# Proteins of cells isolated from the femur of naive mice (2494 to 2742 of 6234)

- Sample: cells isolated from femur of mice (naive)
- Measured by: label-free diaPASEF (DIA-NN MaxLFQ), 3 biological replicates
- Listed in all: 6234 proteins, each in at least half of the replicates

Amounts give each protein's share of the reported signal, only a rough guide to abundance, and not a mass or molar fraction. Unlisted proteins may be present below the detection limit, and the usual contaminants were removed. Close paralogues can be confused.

2494. ADP-ribosyl cyclase/cyclic ADP-ribose hydrolase 1 (Cd38) [P56528] [52 ppm]
2495. Transmembrane protein 163 (Tmem163) [Q8C996] [52 ppm, seen in 2 of 3]
2496. Protein DPCD (Dpcd) [Q8BPA8] [52 ppm]
2497. Transcriptional activator protein Pur-alpha (Pura) [P42669] [52 ppm]
2498. Coiled-coil domain-containing protein 9 (Ccdc9) [Q8VC31] [52 ppm]
2499. Glucocorticoid modulatory element-binding protein 1 (Gmeb1) [Q9JL60] [52 ppm]
2500. Tyrosine-protein kinase HCK (Hck) [P08103] [52 ppm]
2501. U4/U6 small nuclear ribonucleoprotein Prp4 (Prpf4) [Q9DAW6] [52 ppm]
2502. Polyamine-modulated factor 1 (Pmf1) [Q9CPV5] [52 ppm]
2503. Serine hydrolase BPHL (Bphl) [Q8R164] [52 ppm]
2504. P2X purinoceptor 4 (P2rx4) [Q9JJX6] [52 ppm]
2505. Phosphatidylinositol 5-phosphate 4-kinase type-2 gamma (Pip4k2c) [Q91XU3] [52 ppm]
2506. Normal mucosa of esophagus-specific gene 1 protein (Nmes1) [Q810Q5] [51 ppm]
2507. Amidophosphoribosyltransferase (Ppat) [Q8CIH9] [51 ppm]
2508. Tyrosine-protein kinase SYK (Syk) [P48025] [51 ppm]
2509. Outer mitochondrial transmembrane helix translocase (Atad1) [Q9D5T0] [51 ppm]
2510. MOB kinase activator 3A (Mob3a) [Q8BSU7] [51 ppm]
2511. Coiled-coil domain-containing protein 25 (Ccdc25) [Q78PG9] [51 ppm]
2512. Ubiquilin-4 (Ubqln4) [Q99NB8] [51 ppm]
2513. Nuclear transcription factor Y subunit gamma (Nfyc) [P70353] [51 ppm]
2514. Mapk-regulated corepressor-interacting protein 1 (Mcrip1) [Q3UGS4] [51 ppm]
2515. Cap-specific mRNA (nucleoside-2'-O-)-methyltransferase 1 (Cmtr1) [Q9DBC3] [51 ppm]
2516. Dynactin subunit 6 (Dctn6) [Q9WUB4] [51 ppm]
2517. DNA replication complex GINS protein PSF3 (Gins3) [Q9CY94] [51 ppm]
2518. F-box only protein 30 (Fbxo30) [Q8BJL1] [51 ppm]
2519. Phosphatidylinositol-3,5-bisphosphate 3-phosphatase MTMR2 (Mtmr2) [Q9Z2D1] [51 ppm]
2520. Charged multivesicular body protein 1B1 (Chmp1b1/Chmp1b2) [Q99LU0] [51 ppm]
2521. Myotubularin-related protein 10 (Mtmr10) [Q7TPM9] [51 ppm]
2522. Cerebral cavernous malformations protein 2 homolog (Ccm2) [Q8K2Y9] [51 ppm]
2523. NHL repeat-containing protein 2 (Nhlrc2) [Q8BZW8] [51 ppm]
2524. Procollagen galactosyltransferase 1 (Colgalt1) [Q8K297] [51 ppm]
2525. Echinoderm microtubule-associated protein-like 3 (Eml3) [Q8VC03] [51 ppm]
2526. Probable cytosolic iron-sulfur protein assembly protein CIAO1 (Ciao1) [Q99KN2] [51 ppm]
2527. Small ribosomal subunit protein uS19 (Rps15) [P62843] [51 ppm]
2528. CD82 antigen (Cd82) [P40237] [51 ppm]
2529. Calpain-2 catalytic subunit (Capn2) [O08529] [51 ppm]
2530. Cysteine and histidine-rich domain-containing protein 1 (Chordc1) [Q9D1P4] [51 ppm]
2531. Transportin-3 (Tnpo3) [Q6P2B1] [51 ppm]
2532. BPI fold-containing family B member 1 (Bpifb1) [Q61114] [51 ppm, seen in 2 of 3]
2533. Small ribosomal subunit protein mS31 (Mrps31) [Q61733] [51 ppm]
2534. Peroxiredoxin-like 2A (Prxl2a) [Q9CYH2] [51 ppm]
2535. Intraflagellar transport protein 57 homolog (Ift57) [Q8BXG3] [51 ppm]
2536. Dehydrogenase/reductase SDR family member 7 (Dhrs7) [Q9CXR1] [51 ppm]
2537. Zinc finger protein 292 (Zfp292) [Q9Z2U2] [51 ppm]
2538. Protein FAM32A (Fam32a) [Q9CR80] [51 ppm]
2539. Hydroxysteroid dehydrogenase-like protein 2 (Hsdl2) [Q2TPA8] [51 ppm]
2540. NADH dehydrogenase [ubiquinone] iron-sulfur protein 7, mitochondrial (Ndufs7) [Q9DC70] [51 ppm]
2541. Xaa-Pro dipeptidase (Pepd) [Q11136] [51 ppm]
2542. RUN and FYVE domain-containing protein 1 (Rufy1) [Q8BIJ7] [51 ppm]
2543. Brefeldin A-inhibited guanine nucleotide-exchange protein 1 (Arfgef1) [G3X9K3] [51 ppm]
2544. DnaJ heat shock protein family (Hsp40) member C13 (Dnajc13) [D4AFX7] [51 ppm]
2545. Meiosis-specific coiled-coil domain-containing protein MEIOC (Meioc) [A2AG06] [51 ppm]
2546. Farnesyl pyrophosphate synthase (Fdps) [Q920E5] [51 ppm]
2547. H/ACA ribonucleoprotein complex subunit 2 (Nhp2) [Q9CRB2] [51 ppm]
2548. Optineurin (Optn) [Q8K3K8] [51 ppm]
2549. Glutamine synthetase (Glul) [P15105] [51 ppm]
2550. Cystatin-C (Cst3) [P21460] [51 ppm]
2551. Histone-lysine N-methyltransferase EHMT2 (Ehmt2) [Q9Z148] [51 ppm]
2552. Ribosomal protein S6 kinase alpha-3 (Rps6ka3) [P18654] [51 ppm]
2553. Sulfide:quinone oxidoreductase, mitochondrial (Sqor) [Q9R112] [51 ppm]
2554. Cyclin-dependent kinase 2-associated protein 1 (Cdk2ap1) [O35207] [51 ppm]
2555. Peroxisomal membrane protein PEX14 (Pex14) [Q9R0A0] [51 ppm]
2556. Sideroflexin-3 (Sfxn3) [Q91V61] [51 ppm]
2557. Nuclear pore complex protein Nup54 (Nup54) [Q8BTS4] [50 ppm]
2558. Tubulin-specific chaperone cofactor E-like protein (Tbcel) [Q8C5W3] [50 ppm]
2559. Acetyl-CoA carboxylase 2 (Acacb) [E9Q4Z2] [50 ppm]
2560. DNA repair protein RAD50 (Rad50) [P70388] [50 ppm]
2561. Stefin-1 (Stfa1) [P35175] [50 ppm]
2562. Sister chromatid cohesion protein PDS5 homolog B (Pds5b) [Q4VA53] [50 ppm]
2563. H-2 class II histocompatibility antigen, E-B beta chain (H2-Eb1) [P04230] [50 ppm]
2564. Negative elongation factor E (Nelfe) [P19426] [50 ppm]
2565. Ras-related protein Rap-2b (Rap2b) [P61226] [50 ppm]
2566. Zinc finger ZZ-type and EF-hand domain-containing protein 1 (Zzef1) [Q5SSH7] [50 ppm]
2567. Pyruvate carboxylase, mitochondrial (Pc) [Q05920] [50 ppm]
2568. Spermatogenesis-defective protein 39 homolog (Vipas39) [Q8BGQ1] [50 ppm]
2569. Caldesmon 1 (Cald1) [E9QA15] [50 ppm]
2570. Pyrroline-5-carboxylate reductase 3 (Pycr3) [Q9DCC4] [50 ppm]
2571. La-related protein 4B (Larp4b) [Q6A0A2] [50 ppm]
2572. DENN domain-containing protein 5A (Dennd5a) [Q6PAL8] [50 ppm]
2573. Mitochondrial ribosome-associated GTPase 1 (Mtg1) [Q8R2R6] [50 ppm, seen in 2 of 3]
2574. Ubiquitin-fold modifier-conjugating enzyme 1 (Ufc1) [Q9CR09] [50 ppm]
2575. Neutral cholesterol ester hydrolase 1 (Nceh1) [Q8BLF1] [50 ppm]
2576. Docking protein 1 (Dok1) [P97465] [50 ppm]
2577. Protein HGH1 homolog (Hgh1) [Q8C3I8] [50 ppm]
2578. Renin receptor (Atp6ap2) [Q9CYN9] [50 ppm]
2579. Serine/threonine-protein kinase MRCK alpha (Cdc42bpa) [Q3UU96] [50 ppm]
2580. DnaJ homolog subfamily C member 17 (Dnajc17) [Q91WT4] [50 ppm]
2581. HAUS augmin-like complex subunit 1 (Haus1) [Q8BHX1] [50 ppm]
2582. Creatine kinase S-type, mitochondrial (Ckmt2) [Q6P8J7] [50 ppm]
2583. Protein PRRC1 (Prrc1) [Q3UPH1] [50 ppm]
2584. Anaphase-promoting complex subunit CDC26 (Cdc26) [Q99JP4] [50 ppm]
2585. Ubiquitin carboxyl-terminal hydrolase 25 (Usp25) [P57080] [50 ppm]
2586. Glucocorticoid receptor (Nr3c1) [P06537] [50 ppm]
2587. 5'-AMP-activated protein kinase catalytic subunit alpha-1 (Prkaa1) [Q5EG47] [49 ppm]
2588. WD repeat-containing protein 82 (Wdr82) [Q8BFQ4] [49 ppm]
2589. Uveal autoantigen with coiled-coil domains and ankyrin repeats (Uaca) [Q8CGB3] [49 ppm]
2590. Myosin-binding protein C, fast-type (Mybpc2) [Q5XKE0] [49 ppm]
2591. Replication factor C subunit 5 (Rfc5) [Q9D0F6] [49 ppm]
2592. SWI/SNF-related matrix-associated actin-dependent regulator of chromatin subfamily A member 4 (Smarca4) [Q3TKT4] [49 ppm]
2593. Bcl-2-like protein 13 (Bcl2l13) [P59017] [49 ppm]
2594. Peroxisomal N(1)-acetyl-spermine/spermidine oxidase (Paox) [Q8C0L6] [49 ppm]
2595. 17S U2 SnRNP complex component HTATSF1 (Htatsf1) [Q8BGC0] [49 ppm]
2596. Lipopolysaccharide-binding protein (Lbp) [Q61805] [49 ppm]
2597. Transportin-1 (Tnpo1) [Q8BFY9] [49 ppm]
2598. Protein ELYS (Ahctf1) [Q8CJF7] [49 ppm]
2599. eIF5-mimic protein 1 (Bzw2) [Q91VK1] [49 ppm]
2600. Globin d1 (Hbq1b) [Q3U0A6] [49 ppm]
2601. Lysosomal phospholipase A and acyltransferase (Pla2g15) [Q8VEB4] [49 ppm]
2602. Exocyst complex component 8 (Exoc8) [Q6PGF7] [49 ppm]
2603. Tyrosine-protein phosphatase non-receptor type 12 (Ptpn12) [P35831] [49 ppm]
2604. Brefeldin A-inhibited guanine nucleotide-exchange protein 2 (Arfgef2) [A2A5R2] [49 ppm]
2605. Serine protease HTRA3 (Htra3) [Q9D236] [49 ppm]
2606. Glycosylated lysosomal membrane protein (Glmp) [Q9JHJ3] [49 ppm]
2607. Catechol O-methyltransferase (Comt) [O88587] [49 ppm]
2608. Serine/threonine-protein phosphatase 5 (Ppp5c) [Q60676] [49 ppm]
2609. Acetyl-CoA acetyltransferase, cytosolic (Acat2) [Q8CAY6] [49 ppm]
2610. Vesicle-associated membrane protein 3 (Vamp3/Vamp2) [P63024] [49 ppm]
2611. Pre-mRNA 3'-end-processing factor FIP1 (Fip1l1) [Q9D824] [49 ppm]
2612. ADP-ribosylation factor 5 (Arf5) [P84084] [49 ppm]
2613. Secretory carrier-associated membrane protein 3 (Scamp3) [O35609] [49 ppm]
2614. 1-phosphatidylinositol 4,5-bisphosphate phosphodiesterase beta-2 (Plcb2) [A3KGF7] [49 ppm]
2615. Teneurin-1 (Tenm1) [Q9WTS4] [49 ppm]
2616. RNA-binding protein 27 (Rbm27) [Q5SFM8] [49 ppm]
2617. Serine/threonine-protein phosphatase 6 catalytic subunit (Ppp6c) [Q9CQR6] [49 ppm]
2618. Gamma-interferon-inducible lysosomal thiol reductase (Ifi30) [Q9ESY9] [49 ppm]
2619. TP53-binding protein 1 (Tp53bp1) [P70399] [49 ppm]
2620. Kinesin-like protein KIF21A (Kif21a) [Q9QXL2] [49 ppm]
2621. Signal peptidase complex subunit 1 (Spcs1) [Q9D958] [49 ppm]
2622. Kelch-like protein 41 (Klhl41) [A2AUC9] [49 ppm]
2623. Nucleoporin 205 (Nup205) [A0A0J9YUD5] [49 ppm]
2624. COMM domain-containing protein 2 (Commd2) [Q8BXC6] [49 ppm]
2625. RNA-binding protein 12 (Rbm12) [Q8R4X3] [49 ppm]
2626. ATP-dependent 6-phosphofructokinase, liver type (Pfkl) [P12382] [49 ppm]
2627. Zinc finger CCCH domain-containing protein 11A (Zc3h11a) [Q6NZF1] [49 ppm]
2628. pre-rRNA 2'-O-ribose RNA methyltransferase FTSJ3 (Ftsj3) [Q9DBE9] [49 ppm]
2629. ADP-ribosylation factor-like protein 3 (Arl3) [Q9WUL7] [49 ppm]
2630. WD repeat-containing protein 37 (Wdr37) [Q8CBE3] [49 ppm]
2631. Pleckstrin homology domain-containing family F member 2 (Plekhf2) [Q91WB4] [49 ppm]
2632. Replication factor C subunit 1 (Rfc1) [P35601] [48 ppm]
2633. Mitochondrial carnitine/acylcarnitine carrier protein (Slc25a20) [Q9Z2Z6] [48 ppm]
2634. Microfibrillar-associated protein 1A (Mfap1a/Mfap1b) [C0HKD8] [48 ppm]
2635. BAG family molecular chaperone regulator 2 (Bag2) [Q91YN9] [48 ppm]
2636. Tyrosine-protein phosphatase non-receptor type 7 (Ptpn7) [Q8BUM3] [48 ppm]
2637. Inositol monophosphatase 2 (Impa2) [Q91UZ5] [48 ppm]
2638. Trafficking protein particle complex 8 (Trappc8) [A0A286YCX6] [48 ppm]
2639. Nuclear ubiquitous casein and cyclin-dependent kinase substrate 1 (Nucks1) [Q80XU3] [48 ppm]
2640. Transport and Golgi organization protein 1 homolog (Mia3) [Q8BI84] [48 ppm]
2641. Prefoldin subunit 3 (Vbp1) [P61759] [48 ppm]
2642. Ras-related protein Rap-2c (Rap2c) [Q8BU31] [48 ppm]
2643. Ribosomal protein S6 kinase alpha-5 (Rps6ka5) [Q8C050] [48 ppm]
2644. EH domain-containing protein 3 (Ehd3) [Q9QXY6] [48 ppm]
2645. Alpha-taxilin (Txlna) [Q6PAM1] [48 ppm]
2646. DnaJ homolog subfamily C member 16 (Dnajc16) [Q80TN4] [48 ppm, seen in 2 of 3]
2647. Serine/threonine-protein phosphatase 2A 56 kDa regulatory subunit gamma isoform (Ppp2r5c) [Q60996] [48 ppm]
2648. Mitochondrial carrier homolog 2 (Mtch2) [Q791V5] [48 ppm]
2649. Stimulator of interferon genes protein (Sting1) [Q3TBT3] [48 ppm]
2650. Retinoid-inducible serine carboxypeptidase (Scpep1) [Q920A5] [48 ppm]
2651. RNA polymerase I-specific transcription initiation factor RRN3 (Rrn3) [B2RS91] [48 ppm]
2652. C5a anaphylatoxin chemotactic receptor 1 (C5ar1) [P30993] [48 ppm]
2653. Branched-chain-amino-acid aminotransferase, mitochondrial (Bcat2) [O35855] [48 ppm]
2654. E3 ubiquitin-protein ligase BRE1A (Rnf20) [Q5DTM8] [48 ppm]
2655. Lysosomal acid glucosylceramidase (Gba1) [P17439] [48 ppm]
2656. Exocyst complex component 3 (Exoc3) [Q6KAR6] [48 ppm]
2657. DCC-interacting protein 13-alpha (Appl1) [Q8K3H0] [48 ppm]
2658. Putative RNA-binding protein Luc7-like 1 (Luc7l) [Q9CYI4] [48 ppm]
2659. COX assembly mitochondrial protein homolog (Cmc1) [Q9CPZ8] [48 ppm]
2660. FH1/FH2 domain-containing protein 3 (Fhod3) [Q76LL6] [48 ppm]
2661. Protein IWS1 homolog (Iws1) [Q8C1D8] [48 ppm]
2662. Histone-lysine N-methyltransferase 2A (Kmt2a) [P55200] [48 ppm]
2663. Antiviral innate immune response receptor RIG-I (Rigi) [Q6Q899] [48 ppm]
2664. Histamine N-methyltransferase (Hnmt) [Q91VF2] [48 ppm]
2665. Voltage-gated monoatomic cation channel TMEM109 (Tmem109) [Q3UBX0] [48 ppm]
2666. Arf-GAP with Rho-GAP domain, ANK repeat and PH domain-containing protein 1 (Arap1) [Q4LDD4] [48 ppm]
2667. Guanine nucleotide-binding protein G(I)/G(S)/G(O) subunit gamma-5 (Gng5) [Q80SZ7] [47 ppm]
2668. Myelin expression factor 2 (Myef2) [Q8C854] [47 ppm]
2669. Small VCP/p97-interacting protein (Svip) [Q3UZP4] [47 ppm]
2670. Replication factor C subunit 2 (Rfc2) [Q9WUK4] [47 ppm]
2671. Heat shock 70 kDa protein 14 (Hspa14) [Q99M31] [47 ppm]
2672. Major vault protein (Mvp) [Q9EQK5] [47 ppm]
2673. GRIP1-associated protein 1 (Gripap1) [Q8VD04] [47 ppm]
2674. Neutral amino acid transporter B(0) (Slc1a5) [P51912] [47 ppm]
2675. Protein KTI12 homolog (Kti12) [Q9D1R2] [47 ppm]
2676. Gasdermin-E (Gsdme) [Q9Z2D3] [47 ppm]
2677. mRNA turnover protein 4 homolog (Mrto4) [Q9D0I8] [47 ppm]
2678. Coiled-coil and C2 domain-containing protein 1B (Cc2d1b) [Q8BRN9] [47 ppm]
2679. LIM and senescent cell antigen-like-containing domain protein 1 (Lims1) [Q99JW4] [47 ppm]
2680. Sec1 family domain-containing protein 1 (Scfd1) [Q8BRF7] [47 ppm]
2681. Serine/threonine-protein phosphatase 2A 56 kDa regulatory subunit (Ppp2r5d) [Q7TNL5] [47 ppm]
2682. Anterior gradient protein 2 homolog (Agr2) [O88312] [47 ppm, seen in 2 of 3]
2683. Vacuolar protein sorting-associated protein 26B (Vps26b) [Q8C0E2] [47 ppm]
2684. Poly(A) polymerase alpha (Papola) [Q61183] [47 ppm]
2685. BPTF-associated chromatin complex component 1 (Bacc1) [Q9DCT6] [47 ppm]
2686. Exocyst complex component 6B (Exoc6b) [A6H5Z3] [47 ppm]
2687. Stomatin-like protein 2, mitochondrial (Stoml2) [Q99JB2] [47 ppm]
2688. Heat shock 70 kDa protein 4L (Hspa4l) [P48722] [47 ppm]
2689. Galectin-3-binding protein (Lgals3bp) [Q07797] [47 ppm]
2690. Serine palmitoyltransferase 1 (Sptlc1) [O35704] [47 ppm]
2691. G2/mitotic-specific cyclin-B1 (Ccnb1) [P24860] [47 ppm]
2692. Transmembrane protein 209 (Tmem209) [Q8BRG8] [47 ppm]
2693. Nucleolar protein 58 (Nop58) [Q6DFW4] [47 ppm]
2694. 7-methylguanosine phosphate-specific 5'-nucleotidase (Nt5c3b) [Q3UFY7] [47 ppm]
2695. Phosducin-like protein 3 (Pdcl3) [Q8BVF2] [47 ppm]
2696. Myosin-7 (Myh7) [Q91Z83] [47 ppm]
2697. Histone deacetylase 4 (Hdac4) [Q6NZM9] [47 ppm]
2698. Rab GTPase-binding effector protein 2 (Rabep2) [Q91WG2] [47 ppm]
2699. Protein flightless-1 homolog (Flii) [Q9JJ28] [47 ppm]
2700. Tumor necrosis factor alpha-induced protein 8-like protein 2 (Tnfaip8l2) [Q9D8Y7] [47 ppm]
2701. Mitochondrial-processing peptidase subunit beta (Pmpcb) [Q9CXT8] [47 ppm]
2702. Nuclear receptor corepressor 1 (Ncor1) [Q60974] [47 ppm]
2703. CDK5 regulatory subunit-associated protein 3 (Cdk5rap3) [Q99LM2] [46 ppm]
2704. Cullin-4A (Cul4a) [Q3TCH7] [46 ppm]
2705. Rho GTPase-activating protein 30 (Arhgap30) [Q640N3] [46 ppm]
2706. Guanylate kinase (Guk1) [Q64520] [46 ppm]
2707. Rho-associated protein kinase 2 (Rock2) [P70336] [46 ppm]
2708. Lysophosphatidic acid phosphatase type 6 (Acp6) [Q8BP40] [46 ppm]
2709. Cyclic GMP-AMP phosphodiesterase SMPDL3A (Smpdl3a) [P70158] [46 ppm]
2710. Nuclear pore complex protein Nup107 (Nup107) [Q8BH74] [46 ppm]
2711. Tubulin alpha-8 chain (Tuba8) [Q9JJZ2] [46 ppm]
2712. Prenylcysteine oxidase 1 (Pcyox1) [Q9CQF9] [46 ppm]
2713. Protein phosphatase inhibitor 2 (Ppp1r2) [Q9DCL8] [46 ppm]
2714. Signal transducer and activator of transcription 3 (Stat3) [P42227] [46 ppm]
2715. Sodium-coupled neutral amino acid transporter 5 (Slc38a5) [Q3U1J0] [46 ppm]
2716. 3-hydroxyisobutyrate dehydrogenase, mitochondrial (Hibadh) [Q99L13] [46 ppm]
2717. Aldehyde dehydrogenase family 3 member A2 (Aldh3a2) [P47740] [46 ppm]
2718. Deubiquitinating protein VCPIP1 (Vcpip1) [Q8CDG3] [46 ppm]
2719. NEDD4-binding protein 2-like 2 (N4bp2l2) [Q8JZS6] [46 ppm]
2720. Aldehyde dehydrogenase, cytosolic 1 (Aldh1a7) [O35945] [46 ppm]
2721. Lysophosphatidylserine lipase ABHD12 (Abhd12) [Q99LR1] [46 ppm]
2722. RNA-binding protein 7 (Rbm7) [Q9CQT2] [46 ppm]
2723. Spliceosome-associated protein CWC27 homolog (Cwc27) [Q3TKY6] [46 ppm]
2724. Ribosome biogenesis protein BOP1 (Bop1) [P97452] [46 ppm]
2725. E3 ubiquitin-protein ligase HECTD1 (Hectd1) [Q69ZR2] [46 ppm]
2726. von Willebrand factor (Vwf) [Q8CIZ8] [46 ppm]
2727. Lengsin (Lgsn) [Q8CIX8] [46 ppm, seen in 2 of 3]
2728. Isopentenyl-diphosphate Delta-isomerase 1 (Idi1) [P58044] [46 ppm]
2729. WD repeat-containing protein 26 (Wdr26) [Q8C6G8] [46 ppm]
2730. Serine protease inhibitor A3K (Serpina3k) [P07759] [46 ppm]
2731. Transforming acidic coiled-coil-containing protein 3 (Tacc3) [Q9JJ11] [46 ppm]
2732. FERM domain-containing protein 5 (Frmd5) [Q6P5H6] [46 ppm]
2733. UDP-glucuronosyltransferase 1A9 (Ugt1a9/Ugt1a1/Ugt1a7) [Q62452] [46 ppm]
2734. Janus kinase and microtubule-interacting protein 2 (Jakmip2) [D3YXK0] [46 ppm]
2735. C-type lectin domain family 10 member A (Clec10a) [P49300] [46 ppm]
2736. Peptidyl-prolyl cis-trans isomerase FKBP5 (Fkbp5) [Q64378] [46 ppm]
2737. Nipped-B-like protein (Nipbl) [Q6KCD5] [46 ppm]
2738. Protein HTATIP2 (Htatip2) [Q9Z2G9] [46 ppm]
2739. Synergin gamma (Synrg) [Q5SV85] [46 ppm]
2740. ADP-ribosylation factor-binding protein GGA1 (Gga1) [Q8R0H9] [46 ppm]
2741. Phosphomevalonate kinase (Pmvk) [Q9D1G2] [46 ppm]
2742. Exosome complex component 10 (Exosc10) [P56960] [45 ppm]